**I79_005614 HEAT repeat-containing protein 3 in Cricetulus griseus**

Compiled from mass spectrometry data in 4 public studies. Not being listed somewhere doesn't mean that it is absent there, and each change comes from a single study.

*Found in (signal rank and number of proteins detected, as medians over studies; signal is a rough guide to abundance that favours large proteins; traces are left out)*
- CHO-K1 cells | #760 of 4400 (3 studies, 520 to 1500)
- V79 cells | #1100 of 2200 (1 study)
- CHO-K1GS cells | #2000 of 4700 (1 study)